## Isoleucine--tRNA ligase (ileS), Bacillus subtilis [Q45477]

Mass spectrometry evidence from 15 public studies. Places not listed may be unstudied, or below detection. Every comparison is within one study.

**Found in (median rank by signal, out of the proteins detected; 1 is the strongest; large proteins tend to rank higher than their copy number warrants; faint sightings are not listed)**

  pellicle biofilm — rank 120 of 2500 (1 study)
  spores — rank 130 of 1500 (2 studies, 80 to 180)
  cultured cells — rank 150 of 1600 (9 studies, middle half 100 to 180)
  spores and germinating cells — rank 230 of 1500 (1 study)

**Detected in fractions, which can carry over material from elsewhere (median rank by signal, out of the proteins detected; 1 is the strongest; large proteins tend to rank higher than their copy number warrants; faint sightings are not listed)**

  cultured cells, soluble fraction — rank 190 of 1700 (1 study)
  cultured cells, cytosol — rank 180 of 930 (2 studies, 100 to 260)

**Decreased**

  Bacillus subtilis PY79 cells with clean deletion of rsbRA-rsbS and all other stressosome components; 3% ethanol (60 min) vs untreated, in stressosome deletion strain: 1.5x (n=3)